## Short- and medium-chain fatty acids in feces of mice on a control diet

Fecal pellets from mice fed a control diet were analysed by gas chromatography–mass spectrometry for short-chain fatty acids (two to five carbons) and medium-chain fatty acids (six to twelve carbons). Short-chain fatty acids such as acetate, propionate and butyrate are mainly made by gut bacteria fermenting dietary fibre. Medium-chain fatty acids in feces may come partly from unabsorbed dietary fat and partly from bacterial metabolism.

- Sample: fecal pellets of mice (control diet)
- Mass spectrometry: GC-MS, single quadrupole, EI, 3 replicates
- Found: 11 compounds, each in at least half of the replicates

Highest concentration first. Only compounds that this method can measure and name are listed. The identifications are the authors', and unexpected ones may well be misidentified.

Acetic acid; Propionic acid; Lauric acid; Butyric acid; Octanoic acid; Hexanoic acid; Isovaleric acid; Decanoic acid.
Valeric acid; Nonanoic acid; Heptanoic acid.

Acetic acid is the most abundant of the measured acids, followed by propionic acid, which is the usual pattern for rodent feces. Lauric acid is present at a higher level than butyric acid, which probably reflects fat in the diet. The diet's composition is not described.